## beta-Sitosterol

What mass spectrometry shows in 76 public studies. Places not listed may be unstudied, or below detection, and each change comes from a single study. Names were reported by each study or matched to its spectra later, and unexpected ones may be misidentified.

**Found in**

• blood serum (Mus musculus) | 10 studies
• blood plasma (Homo sapiens) | 7 studies
• feces (Homo sapiens) | 7 studies
• liver (Mus musculus) | 6 studies
• blood serum (Homo sapiens) | 4 studies
• blood plasma (Mus musculus) | 4 studies
• heart (Mus musculus) | 4 studies
• leaf (Lactuca sativa) | 3 studies
• cecal contents (Mus musculus) | 3 studies
• shoot (Arabidopsis thaliana) | 2 studies
• feces (Mus musculus) | 2 studies
• colon contents (Mus musculus) | 2 studies
• heart (Rattus norvegicus) | 2 studies
• liver (Rattus norvegicus) | 2 studies
• blood plasma (Rattus norvegicus) | 2 studies
• right ventricle (Rattus norvegicus) | 2 studies
• edible part (Allium cepa) | 1 study
• seedling (Arabidopsis thaliana) | 1 study
• inflorescence (Arabidopsis thaliana) | 1 study
• leaf (Arabidopsis thaliana) | 1 study
• root (Arabidopsis thaliana) | 1 study
• blood plasma (Bos taurus) | 1 study
• uterine fluid (Bos taurus) | 1 study
• duodenum (Canis lupus familiaris) | 1 study
• ileum (Canis lupus familiaris) | 1 study
• colon (Canis lupus familiaris) | 1 study
• rectum (Canis lupus familiaris) | 1 study
• edible part (Capsicum annuum) | 1 study
• edible part (Cicer arietinum) | 1 study
• edible part (Daucus carota) | 1 study
• whole body (Drosophila melanogaster) | 1 study
• head (Drosophila melanogaster) | 1 study
• feces (Felis catus) | 1 study
• edible part (Fragaria x ananassa) | 1 study
• fruit (Fragaria x ananassa) | 1 study
• edible part (Glycine max) | 1 study
• blood serum (Homo sapiens with Plasmodium falciparum) | 1 study
• embryo (Hordeum vulgare) | 1 study
• edible part (Lactuca sativa) | 1 study
• seed (Lens culinaris) | 1 study
• edible part (Malus domestica) | 1 study
• fruit (Malus domestica) | 1 study
• lung (Mus musculus) | 1 study
• kidney (Mus musculus) | 1 study
• heart left ventricle (Mus musculus) | 1 study
• skeletal muscle (Mus musculus) | 1 study
• cecal contents (Mus musculus with Clostridioides difficile) | 1 study
• blood serum (Mus musculus with Pseudomonas aeruginosa) | 1 study
• bone marrow-derived macrophages (Mus musculus) | 1 study
• cecal contents (Mus musculus with Clostridium sporogenes) | 1 study
• feces (Mus musculus with Clostridium sporogenes) | 1 study
• urine (Mus musculus) | 1 study
• cecal contents (Mus musculus with Bacteroides thetaiotaomicron with Clostridium sporogenes with Escherichia coli) | 1 study
• cecal contents (Mus musculus with Bacteroides thetaiotaomicron with Clostridium sporogenes with Escherichia coli with Clostridioides difficile) | 1 study
• blood plasma (Mus musculus with Plasmodium chabaudi) | 1 study
• cecum (Mus musculus with Escherichia coli) | 1 study
• cecum (Mus musculus) | 1 study
• stomach contents (Mus musculus) | 1 study
• proximal small intestine contents (Mus musculus) | 1 study
• mid small intestine contents (Mus musculus) | 1 study
• distal small intestine contents (Mus musculus) | 1 study
• edible part (Musa acuminata) | 1 study
• leaf (Nicotiana tabacum) | 1 study
• leaf (Nicotiana tabacum with Cucumber mosaic virus) | 1 study
• edible part (Ocimum basilicum) | 1 study
• leaf (Ocimum basilicum) | 1 study
• edible part (Olea europaea) | 1 study
• leaf (Oryza sativa) | 1 study
• caryopsis (Oryza sativa) | 1 study
• whole plant (Oryza sativa) | 1 study
• leaf (Panicum maximum) | 1 study
• edible part (Phaseolus vulgaris) | 1 study
• fruit (Phoenix dactylifera) | 1 study
• leaf (Populus tremula x Populus tremuloides) | 1 study
• edible part (Prunus persica) | 1 study
• edible part (Pyrus communis) | 1 study
• brain (Rattus norvegicus) | 1 study
• blood serum (Rattus norvegicus) | 1 study
• esophageal epithelium (Rattus norvegicus) | 1 study
• ovary (Solanum lycopersicum) | 1 study
• jejunum (Sus scrofa) | 1 study
• root (Thesium chinense) | 1 study
• haustorium (Thesium chinense) | 1 study
• seed (Vigna unguiculata) | 1 study
• edible part (Zea mays) | 1 study
• feces (microbial community with Canis lupus familiaris) | 1 study
• feces (microbial community with Homo sapiens) | 1 study

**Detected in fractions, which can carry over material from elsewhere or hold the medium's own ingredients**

• cultured cells, culture medium (Escherichia coli) | 1 study

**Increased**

• db/db diabetic vs db/m control, both at daytime (ZT5) — EDTA blood plasma of 10-month-old male db/db mice vs EDTA blood plasma of 10-month-old male db/m mice — 2.3x (n=4)
• fldC mutant vs wild-type Clostridium sporogenes colonization — serum of germ-free Swiss Webster mice mono-colonized with Clostridium sporogenes — 1.9x (n=5)

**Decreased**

• obesity without neuropathy vs lean controls — blood plasma of obese adults vs blood plasma of lean adults without neuropathy — 2.5x (n=43)
• obese with neuropathy vs lean controls — blood plasma of obese adults vs blood plasma of lean adults without neuropathy — 3x (n=43)
• antibiotic cocktail vs normal drinking water, both exposed to air — serum of adult male C57BL/6J mice — 1.9x (n=7)
• chronic 1% CCl4 vs olive oil control — serum of adult mice — 3.2x (n=6)
• chronic 5% CCl4 vs olive oil control — serum of adult mice — 2.9x (n=6)
• chronic 10% CCl4 vs olive oil control — serum of adult mice — 12x (n=6)
• acute 5% CCl4 (single dose) vs olive oil control — serum of adult mice — 2.6x (n=6)
• HIP human amylin transgenic vs wild type — brain of 1-year-old rats — 6.2x (n=10)
• 2.0% PEG6000 vs no PEG6000 in wild type — leaves of in vitro cultured hybrid aspen T89 shoots — 2.8x (n=5)
• 2.0% PEG6000 vs no PEG6000 in AtGolS2 line 14 — leaves of in vitro cultured hybrid aspen T89 shoots — 1.8x (n=5)
• M-CMV infection (vein clearing stage) vs uninfected control — leaves of Nicotiana tabacum (White Burley) plants — 4.1x (n=4)
• pollination vs no pollination at 2 days after anthesis, wild type — ovaries of Micro-Tom tomato plants — 2.4x (n=6)
• procera mutant vs wild type, 2 days after anthesis, no pollination — ovaries of Micro-Tom tomato plants — 2.9x (n=6)
• cows with metritis vs matched cows without metritis, on the day of metritis diagnosis — uterine fluid of Holstein dairy cows — 1.6x (n=52)

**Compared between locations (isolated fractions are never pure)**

• ileum vs duodenum — intestinal contents of healthy adult dogs — 3.5x higher (n=6)